Heart lipids after severe transverse aortic constriction versus sham surgery in FVB/N mice

Transverse aortic constriction (TAC) narrows the aortic arch with a ligature. This imposes pressure overload on the left ventricle and leads to pathological hypertrophy and eventually heart failure. Here the aorta was tied against a 27 G needle for a severe constriction, and ventricles were collected 4 weeks later. They were compared with those of sham-operated mice using targeted lipidomics.

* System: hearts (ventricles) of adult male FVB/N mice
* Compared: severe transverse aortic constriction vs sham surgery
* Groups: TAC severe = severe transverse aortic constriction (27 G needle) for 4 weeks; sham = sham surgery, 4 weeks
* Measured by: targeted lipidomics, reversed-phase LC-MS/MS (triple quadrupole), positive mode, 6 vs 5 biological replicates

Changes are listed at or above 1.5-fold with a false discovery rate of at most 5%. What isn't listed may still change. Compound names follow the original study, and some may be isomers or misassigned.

Of 499 compounds compared, 8 were higher and 9 lower in “TAC severe” than in “sham”.

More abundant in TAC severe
* PE P-15-MHDA/20:4 | 1.8x, 6/6 agree
* HexCer 18:1;O2/24:1 | 1.7x, 6/6 agree
* PE P-18:1/18:2 | 1.6x, 6/6 agree
* PC 32:2 | 1.6x, 6/6 agree
* PE 15-MHDA_18:2 | 1.6x, 6/6 agree
* Hex2Cer 18:1;O2/24:1 | 1.6x, 6/6 agree
* Cer 18:0;O2/24:1 | 1.6x, 6/6 agree
* Cer 18:2;O2/24:1 | 1.5x, 6/6 agree

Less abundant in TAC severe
* TG 18:1_18:1_22:6 | 3.4x, 6/6 agree
* TG 18:1_18:1_20:4 | 2.6x, 6/6 agree
* TG 18:2_18:2_20:4 | 2.3x, 6/6 agree
* TG 18:1_18:1_18:2 | 1.9x, 6/6 agree
* TG 18:1_18:2_18:2 | 1.8x, 6/6 agree
* TG 18:2_18:2_18:2 | 1.8x, 6/6 agree
* TG 18:0_18:1_18:1 | 1.7x, 6/6 agree
* TG 18:1_18:1_18:1 | 1.6x, 6/6 agree
* TG 18:0_18:2_18:2 | 1.5x, 6/6 agree

The lower rows are all triglycerides, mostly with unsaturated and polyunsaturated chains, which fits reduced storage of fatty acids in the pressure-overloaded heart. Higher rows include ceramides and hexosylceramides with a very-long 24:1 acyl chain. Remodelled hearts may also differ in their cell composition, including fibroblasts and immune cells.